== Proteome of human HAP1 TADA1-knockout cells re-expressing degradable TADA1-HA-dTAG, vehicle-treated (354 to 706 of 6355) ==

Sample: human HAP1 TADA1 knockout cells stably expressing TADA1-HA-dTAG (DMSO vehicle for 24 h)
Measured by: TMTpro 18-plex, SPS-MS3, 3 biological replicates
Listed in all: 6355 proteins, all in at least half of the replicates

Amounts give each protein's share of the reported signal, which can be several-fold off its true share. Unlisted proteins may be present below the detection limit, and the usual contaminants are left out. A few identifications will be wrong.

symbol,accession,name,share (%)
IDH1,O75874,Isocitrate dehydrogenase [NADP] cytoplasmic,0.057
GEMIN5,Q8TEQ6,Gem-associated protein 5,0.057
PSMD3,O43242,26S proteasome non-ATPase regulatory subunit 3,0.057
ATP5F1C,P36542,"ATP synthase F(1) complex subunit gamma, mitochondrial",0.057
PSMA4,P25789,Proteasome subunit alpha type-4,0.056
MTHFD1L,Q6UB35,"Monofunctional C1-tetrahydrofolate synthase, mitochondrial",0.056
TUBB,P07437,Tubulin beta chain,0.056
DLAT,P10515,"Dihydrolipoyllysine-residue acetyltransferase component of pyruvate dehydrogenase complex, mitochondrial",0.056
NUP155,O75694,Nuclear pore complex protein Nup155,0.056
ADH5,P11766,Alcohol dehydrogenase class-3,0.056
ALDH18A1,P54886,Delta-1-pyrroline-5-carboxylate synthase,0.056
DNAJC7,Q99615,DnaJ homolog subfamily C member 7,0.056
ST13/ST13P4/ST13P5,P50502,Hsc70-interacting protein,0.056
SIN3A,Q96ST3,Paired amphipathic helix protein Sin3a,0.056
RRP12,Q5JTH9,RRP12-like protein,0.056
EIF4B,P23588,Eukaryotic translation initiation factor 4B,0.055
GOT2,P00505,"Aspartate aminotransferase, mitochondrial",0.055
RPS13,P62277,Small ribosomal subunit protein uS15,0.055
HNRNPAB,Q99729,Heterogeneous nuclear ribonucleoprotein A/B,0.055
SEC31A,O94979,Protein transport protein Sec31A,0.055
CARS1,P49589,"Cysteine--tRNA ligase, cytoplasmic",0.055
PSMD13,Q9UNM6,26S proteasome non-ATPase regulatory subunit 13,0.055
RBM28,Q9NW13,RNA-binding protein 28,0.055
THRAP3,Q9Y2W1,Thyroid hormone receptor-associated protein 3,0.055
RANGAP1,P46060,Ran GTPase-activating protein 1,0.055
PGM2,Q96G03,Phosphopentomutase,0.055
HNRNPUL1,Q9BUJ2,Heterogeneous nuclear ribonucleoprotein U-like protein 1,0.054
NCAPG,Q9BPX3,Condensin complex subunit 3,0.054
SMCHD1,A6NHR9,Structural maintenance of chromosomes flexible hinge domain-containing protein 1,0.054
NSUN2,Q08J23,RNA cytosine C(5)-methyltransferase NSUN2,0.054
SRRM2,Q9UQ35,Serine/arginine repetitive matrix protein 2,0.054
CENPF,P49454,Centromere protein F,0.054
HNRNPDL,O14979,Heterogeneous nuclear ribonucleoprotein D-like,0.053
ATXN10,Q9UBB4,Ataxin-10,0.053
ABCF2,Q9UG63,ATP-binding cassette sub-family F member 2,0.053
RPLP2,P05387,Large ribosomal subunit protein P2,0.053
PNPT1,Q8TCS8,"Polyribonucleotide nucleotidyltransferase 1, mitochondrial",0.053
ANXA6,P08133,Annexin A6,0.053
XPOT,O43592,Exportin-T,0.053
MSN,P26038,Moesin,0.053
IPO4,Q8TEX9,Importin-4,0.052
PSME1,Q06323,Proteasome activator complex subunit 1,0.052
NARS1,O43776,"Asparagine--tRNA ligase, cytoplasmic",0.052
NUP214,P35658,Nuclear pore complex protein Nup214,0.052
API5,Q9BZZ5,Apoptosis inhibitor 5,0.052
EIF3H,O15372,Eukaryotic translation initiation factor 3 subunit H,0.052
AIFM1,O95831,"Apoptosis-inducing factor 1, mitochondrial",0.052
AK2,P54819,"Adenylate kinase 2, mitochondrial",0.052
BZW2,Q9Y6E2,eIF5-mimic protein 1,0.052
VPS35,Q96QK1,Vacuolar protein sorting-associated protein 35,0.052
SAFB,Q15424,Scaffold attachment factor B1,0.052
ABCE1,P61221,ATP-binding cassette sub-family E member 1,0.052
VDAC2,P45880,Non-selective voltage-gated ion channel VDAC2,0.052
SMARCA4,P51532,SWI/SNF-related matrix-associated actin-dependent regulator of chromatin subfamily A member 4,0.052
RPN2,P04844,Dolichyl-diphosphooligosaccharide--protein glycosyltransferase subunit 2,0.052
EIF3L,Q9Y262,Eukaryotic translation initiation factor 3 subunit L,0.052
PARK7,Q99497,Parkinson disease protein 7,0.052
RPL18A,Q02543,Large ribosomal subunit protein eL20,0.051
RPS11,P62280,Small ribosomal subunit protein uS17,0.051
UMPS,P11172,Uridine 5'-monophosphate synthase,0.051
EIF5A,P63241,Eukaryotic translation initiation factor 5A-1,0.051
NAA15,Q9BXJ9,"N-alpha-acetyltransferase 15, NatA auxiliary subunit",0.051
PRPF40A,O75400,Pre-mRNA-processing factor 40 homolog A,0.051
QARS1,P47897,Glutamine--tRNA ligase,0.051
OPA1,O60313,"Dynamin-like GTPase OPA1, mitochondrial",0.051
TPX2,Q9ULW0,Targeting protein for Xklp2,0.051
COPB2,P35606,Coatomer subunit beta',0.051
RPL9,P32969,Large ribosomal subunit protein uL6,0.051
CEBPZ,Q03701,CCAAT/enhancer-binding protein zeta,0.051
ARPC2,O15144,Actin-related protein 2/3 complex subunit 2,0.05
SAE1,Q9UBE0,SUMO-activating enzyme subunit 1,0.05
HDGF,P51858,Hepatoma-derived growth factor,0.05
H1-2,P16403,Histone H1.2,0.05
EIF2S3/EIF2S3B,P41091,Eukaryotic translation initiation factor 2 subunit 3,0.05
HSD17B4,P51659,Peroxisomal multifunctional enzyme type 2,0.05
FARSB,Q9NSD9,Phenylalanine--tRNA ligase beta subunit,0.05
CKAP4,Q07065,Cytoskeleton-associated protein 4,0.05
GOT1,P17174,"Aspartate aminotransferase, cytoplasmic",0.05
HNRNPF,P52597,Heterogeneous nuclear ribonucleoprotein F,0.05
ANXA5,P08758,Annexin A5,0.05
GTPBP4,Q9BZE4,GTP-binding protein 4,0.05
CNDP2,Q96KP4,Cytosolic non-specific dipeptidase,0.05
UCHL1,P09936,Ubiquitin carboxyl-terminal hydrolase isozyme L1,0.05
MAPRE1,Q15691,Microtubule-associated protein RP/EB family member 1,0.05
DHX30,Q7L2E3,ATP-dependent RNA helicase DHX30,0.05
BZW1,Q7L1Q6,eIF5-mimic protein 2,0.05
GLO1,Q04760,Lactoylglutathione lyase,0.05
PPID,Q08752,Peptidyl-prolyl cis-trans isomerase D,0.05
EIF4A3,P38919,Eukaryotic initiation factor 4A-III,0.049
EEF1D,P29692,Elongation factor 1-delta,0.049
DNAJA1,P31689,DnaJ homolog subfamily A member 1,0.049
SHMT2,P34897,"Serine hydroxymethyltransferase, mitochondrial",0.049
NAP1L1,P55209,Nucleosome assembly protein 1-like 1,0.049
DIS3,Q9Y2L1,Exosome complex exonuclease RRP44,0.049
EIF5,P55010,Eukaryotic translation initiation factor 5,0.048
WDR43,Q15061,WD repeat-containing protein 43,0.048
RPL11,P62913,Large ribosomal subunit protein uL5,0.048
DDX24,Q9GZR7,ATP-dependent RNA helicase DDX24,0.048
CLPX,O76031,"ATP-dependent clpX-like chaperone, mitochondrial",0.048
STMN1,P16949,Stathmin,0.048
AP3D1,O14617,AP-3 complex subunit delta-1,0.048
PSMC2,P35998,26S proteasome regulatory subunit 7,0.048
RTRAF,Q9Y224,"RNA transcription, translation and transport factor protein",0.048
DHX29,Q7Z478,ATP-dependent RNA helicase DHX29,0.048
PSMD11,O00231,26S proteasome non-ATPase regulatory subunit 11,0.048
SRSF1,Q07955,Serine/arginine-rich splicing factor 1,0.048
TOMM70,O94826,Mitochondrial import receptor subunit TOM70,0.047
BCLAF1,Q9NYF8,Bcl-2-associated transcription factor 1,0.047
HADHB,P55084,"Trifunctional enzyme subunit beta, mitochondrial",0.047
USP9X/USP9Y,Q93008,Ubiquitin carboxyl-terminal hydrolase 9X,0.047
RAB7A,P51149,Ras-related protein Rab-7a,0.047
RCC1,P18754,Regulator of chromosome condensation,0.047
SYMPK,Q92797,Symplekin,0.047
PRDX2,P32119,Peroxiredoxin-2,0.047
PTBP1,P26599,Polypyrimidine tract-binding protein 1,0.047
CUL1,Q13616,Cullin-1,0.047
GNL3,Q9BVP2,Guanine nucleotide-binding protein-like 3,0.047
TXNRD1,Q16881,"Thioredoxin reductase 1, cytoplasmic",0.047
DDX23,Q9BUQ8,Probable ATP-dependent RNA helicase DDX23,0.046
ABCF1,Q8NE71,ATP-binding cassette sub-family F member 1,0.046
PSMC6,P62333,26S proteasome regulatory subunit 10B,0.046
WDR1,O75083,WD repeat-containing protein 1,0.046
AP3B1,O00203,AP-3 complex subunit beta-1,0.046
SART1,O43290,U4/U6.U5 tri-snRNP-associated protein 1,0.046
UGDH,O60701,UDP-glucose 6-dehydrogenase,0.046
FBL,P22087,rRNA 2'-O-methyltransferase fibrillarin,0.046
ACO1,P21399,Cytoplasmic aconitate hydratase,0.046
RPL21,P46778,Large ribosomal subunit protein eL21,0.046
NCKAP1,Q9Y2A7,Nck-associated protein 1,0.046
SRP72,O76094,Signal recognition particle subunit SRP72,0.046
ACTN1,P12814,Alpha-actinin-1,0.046
ZFR,Q96KR1,Zinc finger RNA-binding protein,0.046
EXOSC10,Q01780,Exosome complex component 10,0.046
EIF2S1,P05198,Eukaryotic translation initiation factor 2 subunit 1,0.046
GTF3C1,Q12789,General transcription factor 3C polypeptide 1,0.046
UBE2O,Q9C0C9,(E3-independent) E2 ubiquitin-conjugating enzyme,0.045
NUP133,Q8WUM0,Nuclear pore complex protein Nup133,0.045
NAMPT,P43490,Nicotinamide phosphoribosyltransferase,0.045
RBM14,Q96PK6,RNA-binding protein 14,0.045
NES,P48681,Nestin,0.045
ETFB,P38117,Electron transfer flavoprotein subunit beta,0.045
CAPRIN1,Q14444,Caprin-1,0.045
DDX6,P26196,Probable ATP-dependent RNA helicase DDX6,0.045
MYO1B,O43795,Unconventional myosin-Ib,0.045
SF3A3,Q12874,Splicing factor 3A subunit 3,0.045
EIF4A1,P60842,Eukaryotic initiation factor 4A-I,0.045
HMMR,O75330,Hyaluronan mediated motility receptor,0.045
TRIP12,Q14669,E3 ubiquitin-protein ligase TRIP12,0.045
RPS15,P62841,Small ribosomal subunit protein uS19,0.045
ATP5PB,P24539,"ATP synthase peripheral stalk subunit b, mitochondrial",0.045
PPM1G,O15355,Protein phosphatase 1G,0.045
IGF2BP3,O00425,Insulin-like growth factor 2 mRNA-binding protein 3,0.045
ADSL,P30566,Adenylosuccinate lyase,0.045
AHCTF1,Q8WYP5,Protein ELYS,0.045
EIF3D,O15371,Eukaryotic translation initiation factor 3 subunit D,0.045
RPS12,P25398,Small ribosomal subunit protein eS12,0.045
KIF4A,O95239,Chromosome-associated kinesin KIF4A,0.045
SKP1,P63208,S-phase kinase-associated protein 1,0.044
BTF3,P20290,Transcription factor BTF3,0.044
WDHD1,O75717,WD repeat and HMG-box DNA-binding protein 1,0.044
SRP54,P61011,Signal recognition particle subunit SRP54,0.044
PNN,Q9H307,Pinin,0.044
NOP2,P46087,28S rRNA (cytosine(4447)-C(5))-methyltransferase,0.044
TNPO1,Q92973,Transportin-1,0.044
PSMA1,P25786,Proteasome subunit alpha type-1,0.044
CACYBP,Q9HB71,Calcyclin-binding protein,0.044
EIF2A,Q9BY44,Eukaryotic translation initiation factor 2A,0.044
MACROH2A1,O75367,Core histone macro-H2A.1,0.044
ARCN1,P48444,Coatomer subunit delta,0.044
ACAT1,P24752,"Acetyl-CoA acetyltransferase, mitochondrial",0.044
EIF3I,Q13347,Eukaryotic translation initiation factor 3 subunit I,0.044
CDC37,Q16543,Hsp90 co-chaperone Cdc37,0.044
PUF60,Q9UHX1,Poly(U)-binding-splicing factor PUF60,0.044
AHSA1,O95433,Activator of 90 kDa heat shock protein ATPase homolog 1,0.044
DDX19A/DDX19B,Q9NUU7,ATP-dependent RNA helicase DDX19A,0.044
EIF3G,O75821,Eukaryotic translation initiation factor 3 subunit G,0.044
TXN,P10599,Thioredoxin,0.043
SEPTIN9,Q9UHD8,Septin-9,0.043
PSMC4,P43686,26S proteasome regulatory subunit 6B,0.043
H1-4,P10412,Histone H1.4,0.043
CAST,P20810,Calpastatin,0.043
YLPM1,P49750,YLP motif-containing protein 1,0.043
GFM1,Q96RP9,"Elongation factor G, mitochondrial",0.043
PUM3,Q15397,Pumilio homolog 3,0.043
TPP2,P29144,Tripeptidyl-peptidase 2,0.043
SLC25A3,Q00325,Solute carrier family 25 member 3,0.043
LUC7L3,O95232,Luc7-like protein 3,0.043
PPAT,Q06203,Amidophosphoribosyltransferase,0.043
NOC3L,Q8WTT2,Nucleolar complex protein 3 homolog,0.043
CUL3,Q13618,Cullin-3,0.043
MAT2A,P31153,S-adenosylmethionine synthase isoform type-2,0.043
PSMD12,O00232,26S proteasome non-ATPase regulatory subunit 12,0.043
ESD,P10768,S-formylglutathione hydrolase,0.043
PPP5C,P53041,Serine/threonine-protein phosphatase 5,0.043
AFG3L2,Q9Y4W6,Mitochondrial inner membrane m-AAA protease component AFG3L2,0.042
RRP1B,Q14684,Ribosomal RNA processing protein 1 homolog B,0.042
RPL15,P61313,Large ribosomal subunit protein eL15,0.042
NUP153,P49790,Nuclear pore complex protein Nup153,0.042
HECTD1,Q9ULT8,E3 ubiquitin-protein ligase HECTD1,0.042
PEBP1,P30086,Phosphatidylethanolamine-binding protein 1,0.042
ANP32A,P39687,Acidic leucine-rich nuclear phosphoprotein 32 family member A,0.042
ARID1A,O14497,AT-rich interactive domain-containing protein 1A,0.042
RPS17,P08708,Small ribosomal subunit protein eS17,0.042
UPF1,Q92900,Regulator of nonsense transcripts 1,0.042
LRRC40,Q9H9A6,Leucine-rich repeat-containing protein 40,0.042
PYGB,P11216,"Glycogen phosphorylase, brain form",0.042
KIF1A,Q12756,Kinesin-like protein KIF1A,0.042
YWHAQ,P27348,14-3-3 protein theta,0.042
NOP58,Q9Y2X3,Nucleolar protein 58,0.042
POLR2B,P30876,DNA-directed RNA polymerase II subunit RPB2,0.042
CTNND1,O60716,Catenin delta-1,0.042
G3BP1,Q13283,Ras GTPase-activating protein-binding protein 1,0.041
MTDH,Q86UE4,Protein LYRIC,0.041
DRG1,Q9Y295,Developmentally-regulated GTP-binding protein 1,0.041
UBAP2L,Q14157,Ubiquitin-associated protein 2-like,0.041
HK1,P19367,Hexokinase-1,0.041
NRDC,O43847,Nardilysin,0.041
UBR5,O95071,E3 ubiquitin-protein ligase UBR5,0.041
RDX,P35241,Radixin,0.041
VAPA,Q9P0L0,Vesicle-associated membrane protein-associated protein A,0.041
TPT1,P13693,Translationally-controlled tumor protein,0.041
SUGT1,Q9Y2Z0,Protein SGT1 homolog,0.041
CALU,O43852,Calumenin,0.041
HSPB1,P04792,Heat shock protein beta-1,0.041
HMGN5,P82970,High mobility group nucleosome-binding domain-containing protein 5,0.041
RPL17,P18621,Large ribosomal subunit protein uL22,0.041
U2AF2,P26368,Splicing factor U2AF 65 kDa subunit,0.041
PCK2,Q16822,"Phosphoenolpyruvate carboxykinase [GTP], mitochondrial",0.04
RBMX,P38159,"RNA-binding motif protein, X chromosome",0.04
ZC3HAV1,Q7Z2W4,Zinc finger CCCH-type antiviral protein 1,0.04
EIF3M,Q7L2H7,Eukaryotic translation initiation factor 3 subunit M,0.04
IK,Q13123,Protein Red,0.04
RPL8,P62917,Large ribosomal subunit protein uL2,0.04
PCBP1,Q15365,Poly(rC)-binding protein 1,0.04
POLR1A,O95602,DNA-directed RNA polymerase I subunit RPA1,0.04
OGA,O60502,Protein O-GlcNAcase,0.04
USO1,O60763,General vesicular transport factor p115,0.04
SEPTIN7,Q16181,Septin-7,0.04
MTA2,O94776,Metastasis-associated protein MTA2,0.04
RPS24,P62847,Small ribosomal subunit protein eS24,0.04
TP53BP1,Q12888,TP53-binding protein 1,0.04
EEF1B2,P24534,Elongation factor 1-beta,0.04
PRPF19,Q9UMS4,Pre-mRNA-processing factor 19,0.04
SEPTIN2,Q15019,Septin-2,0.039
RECQL,P46063,ATP-dependent DNA helicase Q1,0.039
OGDH,Q02218,2-oxoglutarate dehydrogenase complex component E1,0.039
POP1,Q99575,Ribonucleases P/MRP protein subunit POP1,0.039
YWHAH,Q04917,14-3-3 protein eta,0.039
PSME3,P61289,Proteasome activator complex subunit 3,0.039
GLG1,Q92896,Golgi apparatus protein 1,0.039
TRMT10C,Q7L0Y3,tRNA methyltransferase 10 homolog C,0.039
SARS1,P49591,"Serine--tRNA ligase, cytoplasmic",0.039
EIF3E,P60228,Eukaryotic translation initiation factor 3 subunit E,0.039
DNAJB1,P25685,DnaJ homolog subfamily B member 1,0.039
PDIA6,Q15084,Protein disulfide-isomerase A6,0.039
NUP107,P57740,Nuclear pore complex protein Nup107,0.039
CBS,P35520,Cystathionine beta-synthase,0.039
AQR,O60306,RNA helicase aquarius,0.039
TNPO3,Q9Y5L0,Transportin-3,0.039
ACTC1/ACTA2/ACTG2/…,P68032,"Actin, alpha cardiac muscle 1",0.039
UTP14A,Q9BVJ6,U3 small nucleolar RNA-associated protein 14 homolog A,0.039
AIMP2,Q13155,Aminoacyl tRNA synthase complex-interacting multifunctional protein 2,0.039
NUP160,Q12769,Nuclear pore complex protein Nup160,0.039
CTPS1,P17812,CTP synthase 1,0.039
ECHS1,P30084,"Enoyl-CoA hydratase, mitochondrial",0.039
NMD3,Q96D46,60S ribosomal export protein NMD3,0.039
ATP6V1A,P38606,V-type proton ATPase catalytic subunit A,0.039
RPL28,P46779,Large ribosomal subunit protein eL28,0.039
HNRNPA3,P51991,Heterogeneous nuclear ribonucleoprotein A3,0.039
ITPA,Q9BY32,Inosine triphosphate pyrophosphatase,0.038
UGP2,Q16851,UTP--glucose-1-phosphate uridylyltransferase,0.038
RBM26,Q5T8P6,RNA-binding protein 26,0.038
AP1G1,O43747,AP-1 complex subunit gamma-1,0.038
BOP1,Q14137,Ribosome biogenesis protein BOP1,0.038
SRP68,Q9UHB9,Signal recognition particle subunit SRP68,0.038
SDHA,P31040,"Succinate dehydrogenase [ubiquinone] flavoprotein subunit, mitochondrial",0.038
TCERG1,O14776,Transcription elongation regulator 1,0.038
NCBP1,Q09161,Nuclear cap-binding protein subunit 1,0.038
PLS3,P13797,Plastin-3,0.038
H1-3,P16402,Histone H1.3,0.038
UNC45A,Q9H3U1,Protein unc-45 homolog A,0.038
DSTN,P60981,Destrin,0.038
ALDH7A1,P49419,Alpha-aminoadipic semialdehyde dehydrogenase,0.038
RPL27,P61353,Large ribosomal subunit protein eL27,0.038
PRRC2A,P48634,Protein PRRC2A,0.038
LMAN1,P49257,Protein ERGIC-53,0.038
LETM1,O95202,Mitochondrial proton/calcium exchanger protein,0.038
DDX42,Q86XP3,ATP-dependent RNA helicase DDX42,0.038
TARDBP,Q13148,TAR DNA-binding protein 43,0.038
DBN1,Q16643,Drebrin,0.038
USP5,P45974,Ubiquitin carboxyl-terminal hydrolase 5,0.038
RPL19,P84098,Large ribosomal subunit protein eL19,0.038
WDR75,Q8IWA0,WD repeat-containing protein 75,0.038
SMARCC1,Q92922,SWI/SNF complex subunit SMARCC1,0.038
IGF2R,P11717,Cation-independent mannose-6-phosphate receptor,0.037
ACOT7,O00154,Cytosolic acyl coenzyme A thioester hydrolase,0.037
PRMT5,O14744,Protein arginine N-methyltransferase 5,0.037
THOP1,P52888,Thimet oligopeptidase,0.037
BCAP31,P51572,B-cell receptor-associated protein 31,0.037
RPS8,P62241,Small ribosomal subunit protein eS8,0.037
DHX36,Q9H2U1,ATP-dependent DNA/RNA helicase DHX36,0.037
C1QBP,Q07021,"Complement component 1 Q subcomponent-binding protein, mitochondrial",0.037
BAZ1A,Q9NRL2,Bromodomain adjacent to zinc finger domain protein 1A,0.037
CELF1,Q92879,CUGBP Elav-like family member 1,0.037
SNRNP70,P08621,U1 small nuclear ribonucleoprotein 70 kDa,0.037
POR,P16435,NADPH--cytochrome P450 reductase,0.037
KNTC1,P50748,Kinetochore-associated protein 1,0.037
DHFR,P00374,Dihydrofolate reductase,0.037
AKR1B1,P15121,Aldo-keto reductase family 1 member B1,0.037
LYAR,Q9NX58,Cell growth-regulating nucleolar protein,0.037
ZNF638,Q14966,Zinc finger protein 638,0.037
YBX1,P67809,Y-box-binding protein 1,0.037
FUS,P35637,RNA-binding protein FUS,0.037
RBM12,Q9NTZ6,RNA-binding protein 12,0.037
TRIM25,Q14258,E3 ubiquitin/ISG15 ligase TRIM25,0.037
CTTN,Q14247,Src substrate cortactin,0.037
CSNK2A1/CSNK2A3,P68400,Casein kinase II subunit alpha,0.037
DNM2,P50570,Dynamin-2,0.037
RPL14,P50914,Large ribosomal subunit protein eL14,0.036
H1-10,Q92522,Histone H1.10,0.036
TIMM44,O43615,Mitochondrial import inner membrane translocase subunit TIM44,0.036
DCTN1,Q14203,Dynactin subunit 1,0.036
RPL30,P62888,Large ribosomal subunit protein eL30,0.036
EIF2S2,P20042,Eukaryotic translation initiation factor 2 subunit 2,0.036
SART3,Q15020,"Spliceosome associated factor 3, U4/U6 recycling protein",0.036
RPL38,P63173,Large ribosomal subunit protein eL38,0.036
GBF1,Q92538,Golgi-specific brefeldin A-resistance guanine nucleotide exchange factor 1,0.036
EMC1,Q8N766,ER membrane protein complex subunit 1,0.036
DNM1L,O00429,Dynamin-1-like protein,0.036
BMS1,Q14692,Ribosome biogenesis protein BMS1 homolog,0.036
PPP6R3,Q5H9R7,Serine/threonine-protein phosphatase 6 regulatory subunit 3,0.036
ATXN2L,Q8WWM7,Ataxin-2-like protein,0.036
DNAAF5,Q86Y56,Dynein axonemal assembly factor 5,0.036
ACAA2,P42765,"3-ketoacyl-CoA thiolase, mitochondrial",0.036
RPL10,P27635,Large ribosomal subunit protein uL16,0.036
U2SURP,O15042,U2 snRNP-associated SURP motif-containing protein,0.036
CCAR1,Q8IX12,Cell division cycle and apoptosis regulator protein 1,0.036
PLAA,Q9Y263,Phospholipase A-2-activating protein,0.036
IARS2,Q9NSE4,"Isoleucine--tRNA ligase, mitochondrial",0.036
RPS5,P46782,Small ribosomal subunit protein uS7,0.036
DHX16,O60231,Pre-mRNA-splicing factor ATP-dependent RNA helicase DHX16,0.036
SEC63,Q9UGP8,Translocation protein SEC63 homolog,0.036
WDR3,Q9UNX4,WD repeat-containing protein 3,0.036
CHORDC1,Q9UHD1,Cysteine and histidine-rich domain-containing protein 1,0.035
PSMA3,P25788,Proteasome subunit alpha type-3,0.035
AIMP1,Q12904,Aminoacyl tRNA synthase complex-interacting multifunctional protein 1,0.035
XPO7,Q9UIA9,Exportin-7,0.035
UGGT1,Q9NYU2,UDP-glucose:glycoprotein glucosyltransferase 1,0.035
PCM1,Q15154,Pericentriolar material 1 protein,0.035
SNRPD2,P62316,Small nuclear ribonucleoprotein Sm D2,0.035
KDM1A,O60341,Lysine-specific histone demethylase 1A,0.035
RPL12,P30050,Large ribosomal subunit protein uL11,0.035
PRP4K,Q13523,Serine/threonine-protein kinase PRP4 homolog,0.035